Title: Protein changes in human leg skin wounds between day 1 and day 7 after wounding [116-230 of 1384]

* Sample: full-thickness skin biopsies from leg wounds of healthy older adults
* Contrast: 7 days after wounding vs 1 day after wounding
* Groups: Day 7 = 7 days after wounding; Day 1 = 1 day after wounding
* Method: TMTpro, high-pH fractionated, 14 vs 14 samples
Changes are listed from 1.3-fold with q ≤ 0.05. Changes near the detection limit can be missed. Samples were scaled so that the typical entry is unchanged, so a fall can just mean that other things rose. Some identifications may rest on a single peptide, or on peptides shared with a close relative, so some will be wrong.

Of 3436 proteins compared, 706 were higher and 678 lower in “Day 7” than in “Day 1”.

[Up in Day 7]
gene,accession,factor,replicates_agreeing
ANK1,P16157,2.5x,14/14
RETN,Q9HD89,2.5x,14/14
NAMPT,P43490,2.5x,14/14
PALS1,Q8N3R9,2.5x,8/10
FAU,P62861,2.4x,9/9
CEACAM8,P31997,2.4x,14/14
FGA,P02671,2.4x,14/14
S100P,P25815,2.4x,14/14
PKLR,P30613,2.4x,10/10
LCP1,P13796,2.4x,14/14
ADD2,P35612,2.3x,14/14
MMP8,P22894,2.3x,14/14
SERPINB4,P48594,2.3x,14/14
FGB,P02675,2.3x,14/14
PPIF,P30405,2.3x,14/14
BPGM,P07738,2.3x,14/14
HMOX1,P09601,2.3x,14/14
UACA,Q9BZF9,2.3x,14/14
MMP9,P14780,2.3x,14/14
ACACB,O00763,2.3x,8/9
FGG,P02679,2.3x,14/14
MX1,P20591,2.3x,14/14
NNMT,P40261,2.2x,13/14
ITGB2,P05107,2.2x,14/14
FCGR3A,P08637,2.2x,9/9
HM13,Q8TCT9,2.2x,14/14
MYH7,P12883,2.2x,9/9
PGD,P52209,2.2x,14/14
LGALS9,O00182,2.2x,14/14
C4BPB,P20851,2.2x,14/14
SIGLEC5,O15389,2.2x,9/9
APOC1,P02654,2.2x,14/14
SLC16A1,P53985,2.2x,8/9
INPP5K,Q9BT40,2.1x,8/9
CPXM1,Q96SM3,2.1x,13/14
AZU1,P20160,2.1x,14/14
C4BPA,P04003,2.1x,14/14
ANXA3,P12429,2.1x,13/14
EPB42,P16452,2.1x,14/14
XRN1,Q8IZH2,2.1x,9/9
PROC,P04070,2.1x,10/10
SLC39A14,Q15043,2.1x,9/9
TIMP1,P01033,2.1x,14/14
PNP,P00491,2.1x,14/14
A2M,P01023,2x,14/14
SERPINB1,P30740,2x,14/14
HCK,P08631,2x,14/14
RPF2,Q9H7B2,2x,9/9
BZW1,Q7L1Q6,2x,14/14
HBG2,P69892,2x,14/14
LBR,Q14739,2x,13/14
GLUL,P15104,2x,14/14
APOB,P04114,2x,14/14
ANKRD27,Q96NW4,2x,8/9
POLR2C,P19387,2x,11/14
ABCB6,Q9NP58,2x,9/9
ACLY,P53396,2x,14/14
AKR1B10,O60218,2x,14/14

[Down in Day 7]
symbol,accession,factor,replicates_agreeing
COL2A1,P02458,2.6x,12/14
TXNRD2,Q9NNW7,2.6x,14/14
GOLGA6L6,A8MZA4,2.6x,9/9
TPM2,P07951,2.6x,14/14
ASPN,Q9BXN1,2.6x,14/14
SMTN,P53814,2.6x,14/14
COL5A2,P05997,2.6x,9/10
PRELP,P51888,2.6x,14/14
ABI3BP,Q7Z7G0,2.6x,14/14
PALM,O75781,2.5x,14/14
SLURP1,P55000,2.5x,14/14
SORBS2,O94875,2.5x,14/14
TPSAB1,Q15661,2.5x,14/14
COL3A1,P02461,2.5x,14/14
SYNPO2,Q9UMS6,2.5x,14/14
H1-0,P07305,2.5x,14/14
LUM,P51884,2.5x,14/14
CDH13,P55290,2.4x,14/14
CPQ,Q9Y646,2.4x,14/14
SPART,Q8N0X7,2.4x,9/9
CRIP2,P52943,2.4x,14/14
AKAP12,Q02952,2.4x,14/14
LDB3,O75112,2.4x,9/9
COL16A1,Q07092,2.4x,10/10
KIAA1143,Q96AT1,2.4x,14/14
OLFML3,Q9NRN5,2.4x,14/14
IMUP,Q9GZP8,2.4x,11/14
DES,P17661,2.4x,13/14
CFD,P00746,2.4x,14/14
NFIX,Q14938,2.4x,10/10
ADIPOQ,Q15848,2.4x,14/14
RNASE4,P34096,2.4x,9/9
CMC4,P56277,2.3x,10/10
SGSH,P51688,2.3x,10/10
UQCRH,P07919,2.3x,14/14
PCNP,Q8WW12,2.3x,14/14
COL1A2,P08123,2.3x,12/14
MBP,P02686,2.3x,9/9
SLC25A25,Q6KCM7,2.3x,10/10
ADIRF,Q15847,2.3x,14/14
PHPT1,Q9NRX4,2.3x,14/14
CDC42EP4,Q9H3Q1,2.3x,14/14
MIDEAS,Q6PJG2,2.3x,9/9
H2AC20,Q16777,2.3x,13/14
MECP2,P51608,2.3x,9/9
HMGN4,O00479,2.3x,14/14
NDUFA7,O95182,2.3x,14/14
DDAH1,O94760,2.2x,14/14
PIP,P12273,2.2x,14/14
PEBP1,P30086,2.2x,14/14
LYVE1,Q9Y5Y7,2.2x,14/14
ATP5F1E,P56381,2.2x,14/14
CKB,P12277,2.2x,14/14
OLFML1,Q6UWY5,2.2x,14/14
PIR,O00625,2.2x,9/9
MXRA7,P84157,2.2x,14/14
CNN1,P51911,2.2x,12/14